## Adipose Emc3 knockout versus floxed controls in mouse brown adipose tissue

The ER membrane complex (EMC) inserts many transmembrane proteins into the endoplasmic reticulum, and EMC3 is one of its essential subunits. Brown adipose tissue from mice lacking Emc3 in adipose tissue was compared with tissue from mice carrying floxed Emc3 alleles without Cre. Proteins were measured in whole-tissue lysates by label-free data-independent mass spectrometry.

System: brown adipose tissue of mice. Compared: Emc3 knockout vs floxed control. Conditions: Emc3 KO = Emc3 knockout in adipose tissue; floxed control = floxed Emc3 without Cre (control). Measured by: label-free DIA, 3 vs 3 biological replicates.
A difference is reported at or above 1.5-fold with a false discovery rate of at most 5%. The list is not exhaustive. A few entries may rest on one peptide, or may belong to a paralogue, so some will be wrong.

Of 4571 proteins tested, 198 were higher and 167 lower in “Emc3 KO” than in “floxed control”.

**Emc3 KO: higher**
gene,protein id,fold,q
Lgals3,P16110,8.8-fold,4e-06
Sqstm1,Q64337,6.9-fold,0.002
Decr2,Q9WV68,6-fold,0.002
Reep6,Q9JM62,5.2-fold,0.008
Yif1a,Q91XB7,4.6-fold,0.009
Slc25a17,O70579,4.5-fold,0.002
Cbr3,Q8K354,4.4-fold,0.003
Ddo,Q922Z0,4.3-fold,0.0009
Hcls1,P49710,4.3-fold,0.02
Phgdh,Q61753,4.2-fold,0.03
Sncg,Q9Z0F7,4.2-fold,0.004
Marcks,P26645,4.1-fold,0.0001
Nqo1,Q64669,4.1-fold,0.007
Evl,P70429,4-fold,0.02
Lyz2,P08905,4-fold,0.002
Tmem135,Q9CYV5,4-fold,0.001
Sts,P50427,3.9-fold,0.0008
Pcnp,Q6P8I4,3.8-fold,0.002
Uqcc3,Q8K2T4,3.7-fold,0.02
Fbln1,Q08879,3.6-fold,0.002
Pxmp2,P42925,3.6-fold,0.04
Ighm,P01872,3.6-fold,0.001
Acaa1b/Acaa1a,Q8VCH0,3.5-fold,7e-05
Cd74,P04441,3.5-fold,0.005
Smap,Q9R0P4,3.5-fold,0.009
H2-Ab1,P06342,3.4-fold,0.01
Hspb8,Q9JK92,3.4-fold,0.02
Hsd17b4,P51660,3.3-fold,0.0001
Acaa1a,Q921H8,3.2-fold,0.0001
Acad11,Q80XL6,3.2-fold,0.001
Pex14,Q9R0A0,3.2-fold,0.002
Agps,Q8C0I1,3.1-fold,0.02
Abcd3,P55096,3.1-fold,0.0008
Creg1,O88668,3.1-fold,0.003
Hacl1,Q9QXE0,3.1-fold,0.004
Itm2b,O89051,3-fold,0.04
P2rx4,Q9JJX6,2.9-fold,0.01
Col6a6,Q8C6K9,2.9-fold,0.003
Wdr73,Q9CWR1,2.9-fold,0.05
Ugt1a7,Q6ZQM8,2.9-fold,0.02
Pttg1ip,Q8R143,2.8-fold,0.007
Mpzl2,O70255,2.8-fold,0.001
Prnp,P04925,2.8-fold,0.01
Egfr,Q01279,2.8-fold,0.01
Pgam5,Q8BX10,2.7-fold,0.01
Psap,Q61207,2.7-fold,0.001
Mfge8,P21956,2.7-fold,0.01
Creld2,Q9CYA0,2.7-fold,0.04
H6pd,Q8CFX1,2.6-fold,0.0001
Ier3ip1,Q9CR20,2.6-fold,0.03
Crot,Q9DC50,2.6-fold,0.003
Rac2,Q05144,2.6-fold,0.007
Acox3,Q9EPL9,2.5-fold,0.003
Psat1,Q99K85,2.5-fold,0.03
Ehhadh,Q9DBM2,2.5-fold,0.003
Abcd1,P48410,2.5-fold,0.01
Mttp,O08601,2.4-fold,0.01
Aldh3b2,E9Q3E1,2.4-fold,0.002
Sarnp,Q9D1J3,2.4-fold,0.02
Plp2,Q9R1Q7,2.4-fold,0.02
Cat,P24270,2.4-fold,0.0008
Bche,Q03311,2.3-fold,0.004
Ces1f,Q91WU0,2.3-fold,0.0003
Efemp1,Q8BPB5,2.3-fold,0.003
Mcrip2,Q9CQB2,2.3-fold,0.003
Plxdc2,Q9DC11,2.3-fold,0.02
Mme,Q61391,2.2-fold,0.001
Pex3,Q9QXY9,2.2-fold,0.02
Gpc4,P51655,2.2-fold,0.02
Cnn2/Cnn3,Q08093,2.2-fold,0.03
Lipa,Q9Z0M5,2.2-fold,0.002
Ugt1a6/Ugt1a7,Q64435,2.2-fold,0.006
Acbd5,Q5XG73,2.2-fold,0.002
H3c1/H3c2,P68433,2.2-fold,0.03
Grn,P28798,2.2-fold,0.002
Man2a1,P27046,2.2-fold,0.009
Abcd2,Q61285,2.2-fold,0.006
Cdc73,Q8JZM7,2.1-fold,0.03
Pdia6,Q922R8,2.1-fold,0.0008
Cd1d1,P11609,2.1-fold,0.002
Adi1,Q99JT9,2.1-fold,0.04
Bag3,Q9JLV1,2.1-fold,0.007
Ldhd,Q7TNG8,2.1-fold,0.006
Ptpn6,P29351,2.1-fold,0.02
Shtn1,Q8K2Q9,2.1-fold,0.05
H2-Aa,P14434,2.1-fold,0.01
Uba5,Q8VE47,2.1-fold,0.006
Nudt7,Q99P30,2.1-fold,0.007
Nr3c1,P06537,2.1-fold,0.02
Tmx4,Q8C0L0,2.1-fold,0.01
Itgb2,P11835,2-fold,0.02
Plin3,Q9DBG5,2-fold,0.003
Ppm1k,Q8BXN7,2-fold,0.009
C4bpa,P08607,2-fold,0.008
Scp2,P32020,2-fold,0.005
Cxadr,P97792,2-fold,0.002
Ubqln1/Ubqln4/Ubqln2,Q8R317,2-fold,0.01
Wdr91,Q7TMQ7,2-fold,0.02
Pld3,O35405,2-fold,0.006
Coq10b,Q3THF9,2-fold,0.01
H2-L/H2-Q10/H2-D1/…,P01897,2-fold,0.02
Mia2,Q91ZV0,2-fold,0.006
Pex16,Q91XC9,1.9-fold,0.03
Manf,Q9CXI5,1.9-fold,0.03
Plekho2,Q8K124,1.9-fold,0.05
Mia3,Q8BI84,1.9-fold,0.004
Pex19,Q8VCI5,1.9-fold,0.04
Ero1a,Q8R180,1.9-fold,0.02
Cotl1,Q9CQI6,1.9-fold,0.0009
Hebp2,Q9WU63,1.9-fold,0.03
Nudt12,Q9DCN1,1.9-fold,0.002
Grb14,Q9JLM9,1.9-fold,0.03
Clec3b,P43025,1.9-fold,0.004
Dap,Q91XC8,1.8-fold,0.04
Entpd1,P55772,1.8-fold,0.02
Hyou1,Q9JKR6,1.8-fold,0.002
Camk2g,Q923T9,1.8-fold,0.02
H2-K1,P01901,1.8-fold,0.05
Capg,P24452,1.8-fold,0.01
Uap1l1,Q3TW96,1.8-fold,0.008
Mesd,Q9ERE7,1.8-fold,0.003
Lonp2,Q9DBN5,1.8-fold,0.004
Coro1a,O89053,1.8-fold,0.001
Stmn1,P54227,1.8-fold,0.03
Acy3,Q91XE4,1.7-fold,0.006
Hmgn5,Q9JL35,1.7-fold,0.01
Oga,Q9EQQ9,1.7-fold,0.03
S100a10,P08207,1.7-fold,0.01
B2m,P01887,1.7-fold,0.002
Pdia4,P08003,1.7-fold,0.002
Atg7,Q9D906,1.7-fold,0.04
Arap1,Q4LDD4,1.7-fold,0.01
Col15a1,O35206,1.7-fold,0.003
Golph3,Q9CRA5,1.7-fold,0.03
Psmb10,O35955,1.7-fold,0.04
Thbd,P15306,1.7-fold,0.05
Nolc1,E9Q5C9,1.7-fold,0.02
Kdsr,Q6GV12,1.7-fold,0.006
Gnpat,P98192,1.7-fold,0.006
Amy1,P00687,1.7-fold,0.03
Acox1,Q9R0H0,1.7-fold,0.03
Sugct,Q7TNE1,1.7-fold,0.009
Cnpy3,Q9DAU1,1.7-fold,0.04
Mug1,P28665,1.7-fold,0.0008
Maoa,Q64133,1.7-fold,0.003
Hsd11b1,P50172,1.7-fold,0.008
Ces1d,Q8VCT4,1.7-fold,0.001
Gsta4,P24472,1.7-fold,0.002
Bak1,O08734,1.6-fold,0.02
Kiaa2013,Q91X21,1.6-fold,0.04
Ppic,P30412,1.6-fold,0.03
Psmb8,P28063,1.6-fold,0.004
P4hb,P09103,1.6-fold,0.003
Nadk,P58058,1.6-fold,0.01
Fbll1,Q80WS3,1.6-fold,0.007
Homer3,Q99JP6,1.6-fold,0.05
Ubap2l,Q80X50,1.6-fold,0.02
Erap1,Q9EQH2,1.6-fold,0.002
Anpep,P97449,1.6-fold,0.02
Gsta3,P30115,1.6-fold,0.02
Kng1,O08677,1.6-fold,0.0008
Pecr,Q99MZ7,1.6-fold,0.004
Efhd2,Q9D8Y0,1.6-fold,0.02
Ces1c/Ces1d/Ces1f,P23953,1.6-fold,0.03
Arfip1,G5E8V9,1.6-fold,0.01
Ugp2,Q91ZJ5,1.6-fold,0.003
Acy1,Q99JW2,1.6-fold,0.02
Bpnt2,Q80V26,1.6-fold,0.03
Anxa4,P97429,1.6-fold,0.002
Clu,Q06890,1.6-fold,0.007
Aspa,Q8R3P0,1.6-fold,0.02
Cyb5a,P56395,1.6-fold,0.001
Cdk6,Q64261,1.6-fold,0.01
Ggct,Q9D7X8,1.5-fold,0.04
Txndc5,Q91W90,1.5-fold,0.01
Gtf2i,Q9ESZ8,1.5-fold,0.01
Map4,P27546,1.5-fold,0.005
Mtatp8,P03930,1.5-fold,0.02
Uqcc1,Q9CWU6,1.5-fold,0.003
Psmb9,P28076,1.5-fold,0.05
Arfgap2,Q99K28,1.5-fold,0.01
Shpk,Q9D5J6,1.5-fold,0.01
Serpinh1,P19324,1.5-fold,0.01
Rrbp1,Q99PL5,1.5-fold,0.007
Arl2,Q9D0J4,1.5-fold,0.006
Isoc1,Q91V64,1.5-fold,0.008
Col14a1,Q80X19,1.5-fold,0.02
Apoa1,Q00623,1.5-fold,0.006
Arxes1/Arxes2,C0HK79,1.5-fold,0.05
Hspa5,P20029,1.5-fold,0.008

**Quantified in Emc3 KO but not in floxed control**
gene,accession,replicates detected
Anxa8,O35640,3/3
Prpf3,Q922U1,3/3
Cdkn2c,Q60772,3/3
Gsta2/Gsta1,P10648,3/3
Wdfy1,E9Q4P1,3/3
Ptges,Q9JM51,3/3
Sumf1,Q8R0F3,3/3
Ltc4s,Q60860,3/3

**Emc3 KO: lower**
symbol,accession,fold,q
Fitm2,P59266,18-fold,0.0001
Cyp2b10,P12791,12-fold,0.004
Emc7,Q9EP72,11-fold,0.0001
Cma1,P21844,6-fold,0.002
Elovl6,Q920L5,5.9-fold,0.001
Cpa3,P15089,5.7-fold,0.0003
Otop1,Q80VM9,5.5-fold,0.002
Emc10,Q3TAS6,5.2-fold,0.0001
Tmem205,Q91XE8,5.1-fold,0.0001
Sort1,Q6PHU5,5.1-fold,0.001
Emc1,Q8C7X2,4.7-fold,0.001
Bcap31,Q61335,4.6-fold,6e-05
Paxx,Q8K0Y7,4.5-fold,0.004
Paqr9,Q6TCG2,4.4-fold,0.005
Gk,Q64516,4.2-fold,2e-05
Syngr1,O55100,4-fold,0.005
Sorcs2,Q9EPR5,4-fold,9e-05
Emb,P21995,4-fold,6e-05
Abcb6,Q9DC29,3.7-fold,0.009
Fmod,P50608,3.6-fold,0.01
Akr1c13,Q8VC28,3.6-fold,0.02
Slc4a4,O88343,3.6-fold,0.004
Cyp51a1,Q8K0C4,3.5-fold,0.01
Slc29a1,Q9JIM1,3.5-fold,0.0007
Ankrd9,Q8BH83,3.4-fold,0.03
Fdps,Q920E5,3.4-fold,0.0008
Slc44a1,Q6X893,3.4-fold,0.002
Itih4,A6X935,3.1-fold,0.002
Lifr,P42703,3.1-fold,0.0009
Lpgat1,Q91YX5,3-fold,0.006
Isoc2b,Q9DCC7,3-fold,0.006
Emc2,Q9CRD2,3-fold,0.0001
Dnajc25,A2ALW5,3-fold,0.02
Gmpr,Q9DCZ1,2.9-fold,0.0004
Nsdhl,Q9R1J0,2.9-fold,0.002
Gmpr2/Gmpr,Q99L27,2.8-fold,0.001
Slc12a2,P55012,2.8-fold,0.02
Atg9a,Q68FE2,2.8-fold,0.009
Pnp,P23492,2.8-fold,0.0001
Ebp,P70245,2.7-fold,0.004
St3gal6,Q8VIB3,2.7-fold,0.03
Slc1a3,P56564,2.7-fold,0.0008
Abcc4,E9Q236,2.7-fold,0.02
Mmgt1,Q8K273,2.5-fold,0.008
Hm13,Q9D8V0,2.5-fold,0.008
Orm1,Q60590,2.5-fold,0.01
Chchd1,Q9CQA6,2.5-fold,0.03
Atp13a1,Q9EPE9,2.5-fold,0.03
Slc25a33,Q3TZX3,2.4-fold,0.04
Vldlr,P98156,2.4-fold,0.009
Glg1,Q61543,2.3-fold,0.004
Adcy6,Q01341,2.3-fold,0.05
Emc8,O70378,2.3-fold,0.002
Ucp1,P12242,2.3-fold,0.002
Hacd2,Q9D3B1,2.2-fold,0.009
Ano6,Q6P9J9,2.2-fold,0.01
Hgsnat,Q3UDW8,2.2-fold,0.01
Stx17,Q9D0I4,2.2-fold,0.008
Idi1,P58044,2.2-fold,0.004
Hebp1,Q9R257,2.2-fold,0.01
Hpx,Q91X72,2.2-fold,0.002
Mpp7,Q8BVD5,2.2-fold,0.03
Fuca1,Q99LJ1,2.2-fold,0.04
Npc2,Q9Z0J0,2.2-fold,0.0008
Adh1,P00329,2.2-fold,0.0008
Dpyd,Q8CHR6,2.2-fold,0.008
Dpt,Q9QZZ6,2.2-fold,0.006
Rhbdd2,Q8VEK2,2.1-fold,0.03
Mcpt4,P21812,2.1-fold,0.003
Cnst,Q8CBC4,2.1-fold,0.006
Cd163,Q2VLH6,2.1-fold,0.01
Hmgcs1,Q8JZK9,2.1-fold,0.01
Lamtor3,O88653,2.1-fold,0.02
Tor2a,Q8R1J9,2.1-fold,0.04
Mblac2,Q8BL86,2.1-fold,0.004
Col1a1,P11087,2-fold,0.004
Impdh1,P50096,2-fold,0.001
Vkorc1l1,Q6TEK5,2-fold,0.03
Ldah,Q8BVA5,2-fold,0.003
Col1a2,Q01149,2-fold,0.007
Mfsd8,Q8BH31,2-fold,0.02
Lss,Q8BLN5,2-fold,0.04
Sypl1,O09117,2-fold,0.007
Bscl2,Q9Z2E9,1.9-fold,0.008
Isyna1,Q9JHU9,1.9-fold,0.006
Cmpk2,Q3U5Q7,1.9-fold,0.05
Pck2/Pck1,Q8BH04,1.9-fold,0.02
Tmem65,Q4VAE3,1.9-fold,0.0008
Mrps18c,Q8R2L5,1.9-fold,0.004
Sspn,Q62147,1.9-fold,0.01
Prodh,Q9WU79,1.9-fold,0.001
Lgals9,O08573,1.9-fold,0.003
Fabp3,P11404,1.9-fold,0.002
Cpb2,Q9JHH6,1.8-fold,0.02
Tmed5,Q9CXE7,1.8-fold,0.004
Slc2a4,P14142,1.8-fold,0.0008
Scpep1,Q920A5,1.8-fold,0.004
Atp6v0d1,P51863,1.8-fold,0.006
Acss2,Q9QXG4,1.8-fold,0.006
Tstd3,Q9D0B5,1.8-fold,0.003
Ptpn4,Q9WU22,1.8-fold,0.04
Ghitm,Q91VC9,1.8-fold,0.0005
Cp,Q61147,1.8-fold,0.003
Abhd6,Q8R2Y0,1.8-fold,0.005
Fam234a,Q8C0Z1,1.8-fold,0.006
Pmvk,Q9D1G2,1.8-fold,0.02
Cyb5d2,Q5SSH8,1.8-fold,0.02
Adk,P55264,1.8-fold,0.005
Lamtor4,Q8CF66,1.7-fold,0.009
Sh3bgrl2,Q8BG73,1.7-fold,0.04
Rbm27,Q5SFM8,1.7-fold,0.02
Afm,O89020,1.7-fold,0.003
Cidea,O70302,1.7-fold,0.04
Pon1,P52430,1.7-fold,0.004
Afg1l,Q3V384,1.7-fold,0.001
Rabl6,Q5U3K5,1.7-fold,0.01
Aifm2,Q8BUE4,1.7-fold,0.0008
Sgce,O70258,1.7-fold,0.01
Dhcr7,O88455,1.7-fold,0.03
Atp6v0a1,Q9Z1G4,1.7-fold,0.004
Atp1b3,P97370,1.7-fold,0.001
Slc25a22,Q9D6M3,1.7-fold,0.0007
Cfd,P03953,1.7-fold,0.02
Glrx2,Q923X4,1.7-fold,0.03
Lamtor2,Q9JHS3,1.7-fold,0.01
Lpin1,Q91ZP3,1.7-fold,0.002
Wbp2,P97765,1.7-fold,0.02
Tmem19,Q91W52,1.6-fold,0.01
Ide,Q9JHR7,1.6-fold,0.001
Acss1,Q99NB1,1.6-fold,0.0008
Chchd7,Q8K2Q5,1.6-fold,0.05
Serpina6,Q06770,1.6-fold,0.04
Arl8a/Arl8b,Q8VEH3,1.6-fold,0.003
Tecr,Q9CY27,1.6-fold,0.002
Hmgcs2/Hmgcs1,P54869,1.6-fold,0.02
Gde1,Q9JL56,1.6-fold,0.02
Slc39a7,Q31125,1.6-fold,0.03
Ctsb,P10605,1.6-fold,0.002
Smpd2,O70572,1.6-fold,0.02
Timm17a,Q9Z0V8,1.6-fold,0.002
Pon3,Q62087,1.6-fold,0.0008
Slc12a7,Q9WVL3,1.6-fold,0.003
Dlg1,Q811D0,1.6-fold,0.001
Slc27a2,O35488,1.6-fold,0.04
Prph/Vim,P15331,1.6-fold,0.006
Impdh2/Impdh1,P24547,1.6-fold,0.02
Tmed4,Q8R1V4,1.6-fold,0.003
Rab13,Q9DD03,1.6-fold,0.02
Mto1,Q923Z3,1.6-fold,0.04
Arl8b,Q9CQW2,1.6-fold,0.002
Bri3bp,Q8BXV2,1.6-fold,0.02
Aamdc,Q8R0P4,1.6-fold,0.03
Mcee,Q9D1I5,1.6-fold,0.005
Qsox1,Q8BND5,1.5-fold,0.01
Tmx2,Q9D710,1.5-fold,0.002
Bsg,P18572,1.5-fold,0.002
Ndufa12,Q7TMF3,1.5-fold,0.003
Pals2,Q9JLB0,1.5-fold,0.02
Npc1,O35604,1.5-fold,0.01
Stom,P54116,1.5-fold,0.02
Tmtc3,Q8BRH0,1.5-fold,0.01
Hmbs,P22907,1.5-fold,0.03
Agpat2,Q8K3K7,1.5-fold,0.003
Acot11,Q8VHQ9,1.5-fold,0.006
Atl2,Q6PA06,1.5-fold,0.02
Rragc,Q99K70,1.5-fold,0.01
Ndufa10,Q99LC3,1.5-fold,0.008

Loss of Emc3 brings down other EMC subunits (Emc1, Emc7, Emc10) and membrane proteins including FITM2, which is needed for lipid-droplet formation, and the sterol-synthesis enzymes Cyp51a1 and Dhcr7, consistent with reduced insertion of EMC client proteins. Peroxisomal β-oxidation proteins rise, as do macrophage and immune markers (galectin-3, lysozyme, Cd74, MHC class II, Itgb2), which suggests immune-cell infiltration of the knockout tissue. Mast-cell proteases such as chymase and Cpa3 vary between individual mice, so their lower levels should be read with caution.